# PRDM8 (PR domain zinc finger protein 8), Homo sapiens [Q9NQV8]

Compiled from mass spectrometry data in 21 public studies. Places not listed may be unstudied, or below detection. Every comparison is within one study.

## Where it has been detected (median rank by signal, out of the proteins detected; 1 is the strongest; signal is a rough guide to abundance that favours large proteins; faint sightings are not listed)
- TIG-3 cells; no. 2300 of 6700 (1 study)
- cancer cell lines; no. 2500 of 7300 (1 study)
- medulloblastoma tumor; no. 4500 of 8300 (1 study)
- medulloblastoma; no. 4500 of 7700 (2 studies, 4400 to 4700)
- MIA PaCa-2 cells; no. 4200 of 6500 (2 studies, 3800 to 4600)
- T-ALL cells; no. 5000 of 7500 (1 study)
- iPSC-derived neural cells; no. 5700 of 8300 (1 study)

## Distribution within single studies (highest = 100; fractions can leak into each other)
- RPMI-8402 cells 100, 697 cells 82, COG-LL-355h cells 44, NALL-1 cells 37, down to NALM-16 cells 6
- SK-N-AS cells 100, Jurkat cells 21

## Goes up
- cortical organoids (IDMA medium) vs undifferentiated iPSCs, in 10-week cortical organoids differentiated from human induced pluripotent stem cells vs human induced pluripotent stem cells (UCLiOO017-A-1 line): quantified only in IDMA organoid (n=3)
- 14 days of differentiation (PBS) vs undifferentiated, in human neural stem cells differentiated in culture for 14 days vs human neural stem cells in culture: 2.1× (n=3)
- 8 uM Bortezomib (4 h) vs untreated, proliferative cells, in human IMR90 lung fibroblasts: 1.6× (n=4)
- 8 uM Bortezomib (4 h) vs untreated, senescent cells, in human IMR90 lung fibroblasts: 1.7× (n=4)
- erdafitinib-resistant vs parental, in human JMSU1 bladder cancer cells: 2.7× (n=3)
- triciribine (24 h) vs DMSO (24 h), in human KASUMI-2 acute lymphoblastic leukemia cells: 1.6× (n=4)
- day 120 vs day 40 in hSYN1::dTomato+ neurons, in hSYN1::dTomato-positive cells FACS-sorted from telencephalic organoids grown from human H9 dual reporter stem cells: 1.5× (n=3)
- differentiated vs undifferentiated, wild type, in human SH-SY5Y neuroblastoma cells: quantified only in Diff WT (n=3)

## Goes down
- replicative senescent vs proliferative, in NP-40-insoluble fraction of human IMR90 lung fibroblasts: 1.9× (n=4)
- replicative senescent vs proliferative, both ATP-supplemented, in NP-40-insoluble fraction of human IMR90 lung fibroblasts: 1.8× (n=4)
- replicative senescent vs proliferative, in total lysate of human IMR90 lung fibroblasts: 1.9× (n=4)
- Inflachromene (5 days) vs untreated, in proliferative early-passage human IMR90 lung fibroblasts: 4.7× (n=3)
- DMAG-17 (3 days) vs untreated, in proliferative early-passage human IMR90 lung fibroblasts: 2.6× (n=3)
- serum starvation (0.01% FBS, 1 day) vs complete medium, in proliferative early-passage human IMR90 lung fibroblasts: 2.4× (n=3)
- hydrogen peroxide (2 h, lysed 24 h later) vs untreated, in proliferative early-passage human IMR90 lung fibroblasts: 2.1× (n=3)
- differentiation for 10 days vs undifferentiated, wild type, in human SH-SY5Y neuroblastoma cells: quantified only in WT undifferentiated (n=3)

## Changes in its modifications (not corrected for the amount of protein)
- S375 phosphorylation (Q9NQV8): erdafitinib-resistant vs parental, in human JMSU1 bladder cancer cells: 3.5× higher (n=3)
- S375 phosphorylation (Q9NQV8): MRTX1257 (24 h) vs DMSO, in human MIA PaCa-2 pancreatic cancer cells: 1.4× lower (n=4)
- S375 phosphorylation (Q9NQV8): DYRK1B-SFB overexpression (doxycycline, 36 h) vs DYRK1B control line, in human RPE1 epithelial cells: 1.4× lower (n=2)
- S375 phosphorylation (Q9NQV8): kinase-dead DYRK1A(K188R)-SFB vs wild-type DYRK1A-SFB overexpression, in human RPE-1 retinal pigment epithelial cells: 1.7× higher (n=4)
- T378 phosphorylation (Q9NQV8): 10% serum (10 min) vs untreated, in human ML-1 cells: 38× lower (n=4)